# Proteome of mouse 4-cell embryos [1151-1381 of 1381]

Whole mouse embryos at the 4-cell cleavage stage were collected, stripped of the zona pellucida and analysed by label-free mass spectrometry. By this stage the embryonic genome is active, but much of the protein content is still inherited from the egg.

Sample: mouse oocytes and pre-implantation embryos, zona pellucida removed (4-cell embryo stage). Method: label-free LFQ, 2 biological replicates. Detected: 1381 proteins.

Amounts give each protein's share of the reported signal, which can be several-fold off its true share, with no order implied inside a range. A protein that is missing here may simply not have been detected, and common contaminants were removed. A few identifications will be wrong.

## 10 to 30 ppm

| gene name | protein id | name |
| --- | --- | --- |
| Bcap29 | Q61334 | B-cell receptor-associated protein 29 |
| Cars1 | Q9ER72 | Cysteine--tRNA ligase, cytoplasmic |
| Csad | Q9DBE0 | Cysteine sulfinic acid decarboxylase |
| Ctbp2 | P56546 | C-terminal-binding protein 2 |
| Dhx9 | O70133 | ATP-dependent RNA helicase A |
| Dnm2 | P39054 | Dynamin-2 |
| Drg2 | Q9QXB9 | Developmentally-regulated GTP-binding protein 2 |
| Eif2b5 | Q8CHW4 | Translation initiation factor eIF2B subunit epsilon |
| Emc8 | O70378 | ER membrane protein complex subunit 8 |
| Flii | Q9JJ28 | Protein flightless-1 homolog |
| Gdi1 | P50396 | Rab GDP dissociation inhibitor alpha |
| Glod4 | Q9CPV4 | Glyoxalase domain-containing protein 4 |
| Grwd1 | Q810D6 | Glutamate-rich WD repeat-containing protein 1 |
| Hras/Kras | Q61411 | GTPase HRas |
| Impa1 | O55023 | Inositol monophosphatase 1 |
| Lamtor5 | Q9D1L9 | Ragulator complex protein LAMTOR5 |
| Lmnb1 | P14733 | Lamin-B1 |
| Lrpprc | Q6PB66 | Leucine-rich PPR motif-containing protein, mitochondrial |
| Lsm4 | Q9QXA5 | U6 snRNA-associated Sm-like protein LSm4 |
| Me1 | P06801 | NADP-dependent malic enzyme |
| Myh10 | Q61879 | Myosin-10 |
| Naxd | Q9CZ42 | ATP-dependent (S)-NAD(P)H-hydrate dehydratase |
| Ndufa9 | Q9DC69 | NADH dehydrogenase [ubiquinone] 1 alpha subcomplex subunit 9, mitochondrial |
| Nme2 | Q01768 | Nucleoside diphosphate kinase B |
| Oat | P29758 | Ornithine aminotransferase, mitochondrial |
| Pmm2 | Q9Z2M7 | Phosphomannomutase 2 |
| Ppp4r1 | Q8K2V1 | Serine/threonine-protein phosphatase 4 regulatory subunit 1 |
| Prkcsh | O08795 | Glucosidase 2 subunit beta |
| Psmd10 | Q9Z2X2 | 26S proteasome non-ATPase regulatory subunit 10 |
| Psme3 | P61290 | Proteasome activator complex subunit 3 |
| Pter | Q60866 | N-acetyltaurine hydrolase |
| Ptpa | P58389 | Serine/threonine-protein phosphatase 2A activator |
| Ptrhd1 | D3Z4S3 | Putative peptidyl-tRNA hydrolase PTRHD1 |
| Rbmxl1/Rbmx | Q91VM5 | RNA binding motif protein, X-linked-like-1 |
| Rnf14 | Q9JI90 | E3 ubiquitin-protein ligase RNF14 |
| Rock1 | P70335 | Rho-associated protein kinase 1 |
| Rpa2 | Q62193 | Replication protein A 32 kDa subunit |
| Rpa3 | Q9CQ71 | Replication protein A 14 kDa subunit |
| Rpl21 | O09167 | Large ribosomal subunit protein eL21 |
| Rplp1 | P47955 | Large ribosomal subunit protein P1 |
| Scyl2 | Q8CFE4 | SCY1-like protein 2 |
| Sf3b3 | Q921M3 | Splicing factor 3B subunit 3 |
| Sptan1 | P16546 | Spectrin alpha chain, non-erythrocytic 1 |
| Stbd1 | Q8C7E7 | Starch-binding domain-containing protein 1 |
| Syngr3 | Q8R191 | Synaptogyrin-3 |
| Tmed3 | Q78IS1 | Transmembrane emp24 domain-containing protein 3 |
| Tmem168 | Q91VX9 | Transmembrane protein 168 |
| Ubxn4 | Q8VCH8 | UBX domain-containing protein 4 |
| Vamp4 | O70480 | Vesicle-associated membrane protein 4 |
| Vps4a | Q8VEJ9 | Vacuolar protein sorting-associated protein 4A |

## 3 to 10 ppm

| gene name | protein id | protein name |
| --- | --- | --- |
| Aaas | P58742 | Aladin |
| Abce1 | P61222 | ATP-binding cassette sub-family E member 1 |
| Abhd16a | Q9Z1Q2 | Phosphatidylserine lipase ABHD16A |
| Acad10 | Q8K370 | Acyl-CoA dehydrogenase family member 10 |
| Acot9/Acot10 | Q9R0X4 | Acyl-coenzyme A thioesterase 9, mitochondrial |
| Ahcyl1 | Q80SW1 | S-adenosylhomocysteine hydrolase-like protein 1 |
| Amacr | O09174 | Alpha-methylacyl-CoA racemase |
| Ankfy1 | Q810B6 | Rabankyrin-5 |
| Apool | Q78IK4 | MICOS complex subunit Mic27 |
| Atp6v0a2 | P15920 | V-type proton ATPase 116 kDa subunit a 2 |
| Aurka | P97477 | Aurora kinase A |
| Bola1 | Q9D8S9 | BolA-like protein 1 |
| Capns1 | O88456 | Calpain small subunit 1 |
| Cbr4 | Q91VT4 | 3-oxoacyl-[acyl-carrier-protein] reductase |
| Cds1 | P98191 | Phosphatidate cytidylyltransferase 1 |
| Chp1 | P61022 | Calcineurin B homologous protein 1 |
| Cnn3 | Q9DAW9 | Calponin-3 |
| Cnot7 | Q60809 | CCR4-NOT transcription complex subunit 7 |
| Cops7b | Q8BV13 | COP9 signalosome complex subunit 7b |
| Cpne3 | Q8BT60 | Copine-3 |
| Ctsd | P18242 | Cathepsin D |
| Cyfip1 | Q7TMB8 | Cytoplasmic FMR1-interacting protein 1 |
| Dars1 | Q922B2 | Aspartate--tRNA ligase, cytoplasmic |
| Dctn2 | Q99KJ8 | Dynactin subunit 2 |
| Ddx21 | Q9JIK5 | Nucleolar RNA helicase 2 |
| Dera | Q91YP3 | Deoxyribose-phosphate aldolase |
| Dhodh | O35435 | Dihydroorotate dehydrogenase (quinone), mitochondrial |
| Dhx15 | O35286 | ATP-dependent RNA helicase DHX15 |
| Dnajc11 | Q5U458 | DnaJ homolog subfamily C member 11 |
| Dop1b | Q3UHQ6 | Protein DOP1B |
| Dpm1 | O70152 | Dolichol-phosphate mannosyltransferase subunit 1 |
| Echdc3 | Q9D7J9 | Enoyl-CoA hydratase domain-containing protein 3, mitochondrial |
| Efl1 | Q8C0D5 | Elongation factor-like GTPase 1 |
| Eftud2 | O08810 | 116 kDa U5 small nuclear ribonucleoprotein component |
| Elac2 | Q80Y81 | Zinc phosphodiesterase ELAC protein 2 |
| Erlin2/Erlin1 | Q8BFZ9 | Erlin-2 |
| Exoc1 | Q8R3S6 | Exocyst complex component 1 |
| Fam107b | Q3TGF2 | Protein FAM107B |
| Fasn | P19096 | Fatty acid synthase |
| Fdps | Q920E5 | Farnesyl pyrophosphate synthase |
| Fhip1a | Q505K2 | FHF complex subunit HOOK-interacting protein 1A |
| Fmnl3 | Q6ZPF4 | Formin-like protein 3 |
| Fnta | Q61239 | Protein farnesyltransferase/geranylgeranyltransferase type-1 subunit alpha |
| Focad | A2AKG8 | Focadhesin |
| Ftl1 | P29391 | Ferritin light chain 1 |
| Fyco1 | Q8VDC1 | FYVE and coiled-coil domain-containing protein 1 |
| Gldc | Q91W43 | Glycine dehydrogenase (decarboxylating), mitochondrial |
| Gng12 | Q9DAS9 | Guanine nucleotide-binding protein G(I)/G(S)/G(O) subunit gamma-12 |
| Golga5 | Q9QYE6 | Golgin subfamily A member 5 |
| Golph3 | Q9CRA5 | Golgi phosphoprotein 3 |
| Hdhd2 | Q3UGR5 | Haloacid dehalogenase-like hydrolase domain-containing protein 2 |
| Hmgcl | P38060 | Hydroxymethylglutaryl-CoA lyase, mitochondrial |
| Hnrnpl | Q8R081 | Heterogeneous nuclear ribonucleoprotein L |
| Hsd17b8 | P50171 | (3R)-3-hydroxyacyl-CoA dehydrogenase |
| Hsdl2 | Q2TPA8 | Hydroxysteroid dehydrogenase-like protein 2 |
| Hspbp1 | Q99P31 | Hsp70-binding protein 1 |
| Idi1 | P58044 | Isopentenyl-diphosphate Delta-isomerase 1 |
| Iqgap2 | Q3UQ44 | Ras GTPase-activating-like protein IQGAP2 |
| Ireb2 | Q811J3 | Iron-responsive element-binding protein 2 |
| Iscu | Q9D7P6 | Iron-sulfur cluster assembly enzyme ISCU |
| Kcmf1 | Q80UY2 | E3 ubiquitin-protein ligase KCMF1 |
| Kif11 | Q6P9P6 | Kinesin-like protein KIF11 |
| Kif1c | O35071 | Kinesin-like protein KIF1C |
| Kpna7 | C0LLJ0 | Importin subunit alpha-8 |
| Lactb | Q9EP89 | Serine beta-lactamase-like protein LACTB, mitochondrial |
| Larp4 | Q8BWW4 | La-related protein 4 |
| Lrrc40 | Q9CRC8 | Leucine-rich repeat-containing protein 40 |
| Lsm8 | Q6ZWM4 | U6 snRNA-associated Sm-like protein LSm8 |
| Mars1 | Q68FL6 | Methionine--tRNA ligase, cytoplasmic |
| Mcm5 | P49718 | DNA replication licensing factor MCM5 |
| Mcm6 | P97311 | DNA replication licensing factor MCM6 |
| Meak7 | Q8K0P3 | MTOR-associated protein MEAK7 |
| Mfn1 | Q811U4 | Mitofusin-1 |
| Mindy3 | Q9CV28 | Ubiquitin carboxyl-terminal hydrolase MINDY-3 |
| Mlycd | Q99J39 | Malonyl-CoA decarboxylase, mitochondrial |
| Mob1b | Q8BPB0 | MOB kinase activator 1B |
| Mrps30 | Q9D0G0 | Large ribosomal subunit protein mL65 |
| Msh6 | P54276 | DNA mismatch repair protein Msh6 |
| Mtarc2 | Q922Q1 | Mitochondrial amidoxime reducing component 2 |
| Mthfd2 | P18155 | Bifunctional methylenetetrahydrofolate dehydrogenase/cyclohydrolase, mitochondrial |
| Mtmr7 | Q9Z2C9 | Phosphatidylinositol-3-phosphate phosphatase MTMR7 |
| Mtr | A6H5Y3 | Methionine synthase |
| Myo1c | Q9WTI7 | Unconventional myosin-Ic |
| Naa15 | Q80UM3 | N-alpha-acetyltransferase 15, NatA auxiliary subunit |
| Naa30 | Q8CES0 | N-alpha-acetyltransferase 30 |
| Naa35 | Q6PHQ8 | N-alpha-acetyltransferase 35, NatC auxiliary subunit |
| Nolc1 | E9Q5C9 | Nucleolar and coiled-body phosphoprotein 1 |
| Npl | Q9DCJ9 | N-acetylneuraminate lyase |
| Nsun2 | Q1HFZ0 | RNA cytosine C(5)-methyltransferase NSUN2 |
| Ntmt1 | Q8R2U4 | N-terminal Xaa-Pro-Lys N-methyltransferase 1 |
| Ntpcr | Q9CQA9 | Cancer-related nucleoside-triphosphatase homolog |
| Nup107 | Q8BH74 | Nuclear pore complex protein Nup107 |
| Nup37 | Q9CWU9 | Nucleoporin Nup37 |
| Ogt | Q8CGY8 | UDP-N-acetylglucosamine--peptide N-acetylglucosaminyltransferase 110 kDa subunit |
| Oog2 | Q7TPX8 | Oogenesin-2 |
| Oxsr1 | Q6P9R2 | Serine/threonine-protein kinase OSR1 |
| Pafah1b2 | Q61206 | Platelet-activating factor acetylhydrolase IB subunit alpha2 |
| Parp4 | E9PYK3 | Protein mono-ADP-ribosyltransferase PARP4 |
| Pdcd6 | P12815 | Programmed cell death protein 6 |
| Pfas | Q5SUR0 | Phosphoribosylformylglycinamidine synthase |
| Pgm2 | Q7TSV4 | Phosphopentomutase |
| Pi4k2a | Q2TBE6 | Phosphatidylinositol 4-kinase type 2-alpha |
| Pigt | Q8BXQ2 | GPI-anchor transamidase component PIGT |
| Pik3c3 | Q6PF93 | Phosphatidylinositol 3-kinase catalytic subunit type 3 |
| Plxnb2 | B2RXS4 | Plexin-B2 |
| Ppm1a | P49443 | Protein phosphatase 1A |
| Preb | Q9WUQ2 | Guanine nucleotide-exchange factor SEC12 |
| Prkag1 | O54950 | 5'-AMP-activated protein kinase subunit gamma-1 |
| Prmt1 | Q9JIF0 | Protein arginine N-methyltransferase 1 |
| Prpf8 | Q99PV0 | Pre-mRNA-processing-splicing factor 8 |
| Psmg1 | Q9JK23 | Proteasome assembly chaperone 1 |
| Rangap1 | P46061 | Ran GTPase-activating protein 1 |
| Rnh1 | Q91VI7 | Ribonuclease inhibitor |
| Rps6 | P62754 | Small ribosomal subunit protein eS6 |
| Rrm2 | P11157 | Ribonucleoside-diphosphate reductase subunit M2 |
| Rtn4 | Q99P72 | Reticulon-4 |
| Samhd1 | Q60710 | Deoxynucleoside triphosphate triphosphohydrolase SAMHD1 |
| Sbno1 | Q689Z5 | Protein strawberry notch homolog 1 |
| Scfd2 | Q8BTY8 | Sec1 family domain-containing protein 2 |
| Sdf2l1 | Q9ESP1 | Stromal cell-derived factor 2-like protein 1 |
| Sec11a | Q9R0P6 | Signal peptidase complex catalytic subunit SEC11A |
| Sel1l | Q9Z2G6 | Protein sel-1 homolog 1 |
| Senp8 | Q9D2Z4 | Sentrin-specific protease 8 |
| Sf3b1 | Q99NB9 | Splicing factor 3B subunit 1 |
| Slc12a7 | Q9WVL3 | Solute carrier family 12 member 7 |
| Snd1 | Q78PY7 | Staphylococcal nuclease domain-containing protein 1 |
| Srp14 | P16254 | Signal recognition particle 14 kDa protein |
| Ssb | P32067 | Lupus La protein homolog |
| Stt3a | P46978 | Dolichyl-diphosphooligosaccharide--protein glycosyltransferase subunit STT3A |
| Stt3b | Q3TDQ1 | Dolichyl-diphosphooligosaccharide--protein glycosyltransferase subunit STT3B |
| Stub1 | Q9WUD1 | E3 ubiquitin-protein ligase CHIP |
| Thnsl1 | Q8BH55 | Threonine synthase-like 1 |
| Tmed2 | Q9R0Q3 | Transmembrane emp24 domain-containing protein 2 |
| Tollip | Q9QZ06 | Toll-interacting protein |
| Top2a | Q01320 | DNA topoisomerase 2-alpha |
| Tpr | F6ZDS4 | Nucleoprotein TPR |
| Trappc1 | Q5NCF2 | Trafficking protein particle complex subunit 1 |
| Trnt1 | Q8K1J6 | CCA tRNA nucleotidyltransferase 1, mitochondrial |
| U2af1/U2af1l4 | Q9D883 | Splicing factor U2AF 35 kDa subunit |
| Uap1l1 | Q3TW96 | UDP-N-acetylhexosamine pyrophosphorylase-like protein 1 |
| Ube2c | Q9D1C1 | Ubiquitin-conjugating enzyme E2 C |
| Ube2z | Q3UE37 | Ubiquitin-conjugating enzyme E2 Z |
| Ube3a | O08759 | Ubiquitin-protein ligase E3A |
| Ube4b | Q9ES00 | Ubiquitin conjugation factor E4 B |
| Ugp2 | Q91ZJ5 | UTP--glucose-1-phosphate uridylyltransferase |
| Upf1 | Q9EPU0 | Regulator of nonsense transcripts 1 |
| Uqcc1 | Q9CWU6 | Ubiquinol-cytochrome c reductase complex assembly factor 1 |
| Usp47 | Q8BY87 | Ubiquitin carboxyl-terminal hydrolase 47 |
| Uvrag | Q8K245 | UV radiation resistance-associated protein |
| Wdr11 | Q8K1X1 | WD repeat-containing protein 11 |
| Wdr20 | Q9D5R2 | WD repeat-containing protein 20 |
| Xpo5 | Q924C1 | Exportin-5 |
| Yars2 | Q8BYL4 | Tyrosine--tRNA ligase, mitochondrial |
| Ykt6 | Q9CQW1 | Synaptobrevin homolog YKT6 |
| Ythdf2 | Q91YT7 | YTH domain-containing family protein 2 |
| Zfp57 | Q8C6P8 | Zinc finger protein 57 |
| Znf622 | Q91VY9 | Cytoplasmic 60S subunit biogenesis factor ZNF622 |

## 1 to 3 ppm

| symbol | accession | protein |
| --- | --- | --- |
| Anxa5 | P48036 | Annexin A5 |
| Atp2b1/Atp2b4 | G5E829 | Plasma membrane calcium-transporting ATPase 1 |
| Cmpk2 | Q3U5Q7 | UMP-CMP kinase 2, mitochondrial |
| Cog1 | Q9Z160 | Conserved oligomeric Golgi complex subunit 1 |
| Cpsf6 | Q6NVF9 | Cleavage and polyadenylation specificity factor subunit 6 |
| Gga3 | Q8BMI3 | ADP-ribosylation factor-binding protein GGA3 |
| Hmbs | P22907 | Porphobilinogen deaminase |
| Itpr1 | P11881 | Inositol 1,4,5-trisphosphate-gated calcium channel ITPR1 |
| Kpna4 | O35343 | Importin subunit alpha-3 |
| Mia2 | Q91ZV0 | Melanoma inhibitory activity protein 2 |
| Nudt3 | Q9JI46 | Diphosphoinositol polyphosphate phosphohydrolase 1 |
| Nup155 | Q99P88 | Nuclear pore complex protein Nup155 |
| Pex6 | Q99LC9 | Peroxisomal ATPase PEX6 |
| Pmpca | Q9DC61 | Mitochondrial-processing peptidase subunit alpha |
| Sec22a | Q8BH47 | Vesicle-trafficking protein SEC22a |
| Spast | Q9QYY8 | Spastin |
| Tdp1 | Q8BJ37 | Tyrosyl-DNA phosphodiesterase 1 |
| Trip12 | G5E870 | E3 ubiquitin-protein ligase TRIP12 |
| Ufl1 | Q8CCJ3 | E3 UFM1-protein ligase 1 |
| Vipas39 | Q8BGQ1 | Spermatogenesis-defective protein 39 homolog |

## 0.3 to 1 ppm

| gene | protein id | name |
| --- | --- | --- |
| Cdc42bpb | Q7TT50 | Serine/threonine-protein kinase MRCK beta |
| Cnot3 | Q8K0V4 | CCR4-NOT transcription complex subunit 3 |
| Naprt | Q8CC86 | Nicotinate phosphoribosyltransferase |
| Zc3h6 | Q8BYK8 | Zinc finger CCCH domain-containing protein 6 |